## PFS12P, Surface protein P12p in Plasmodium falciparum [C6KSX1]

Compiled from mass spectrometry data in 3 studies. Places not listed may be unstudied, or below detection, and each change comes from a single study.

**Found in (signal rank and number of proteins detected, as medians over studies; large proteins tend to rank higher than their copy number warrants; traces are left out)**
* gametocytes | #1300 of 4300 (1 study)
* stage V gametocytes | #1400 of 2300 (1 study)
* cultured cells | #2800 of 4100 (1 study)

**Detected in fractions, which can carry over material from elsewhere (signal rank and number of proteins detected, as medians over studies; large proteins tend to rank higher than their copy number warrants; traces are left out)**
* gametocytes, 25-35% sucrose fraction | #350 of 1600 (1 study)

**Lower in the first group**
* GD1 knockout vs wild type, day 3, in Plasmodium falciparum gametocytes in cultured human red blood cells: 1.6x (n=5)
* GD1 knockout vs wild type, day 5, in Plasmodium falciparum gametocytes in cultured human red blood cells: 1.5x (n=5)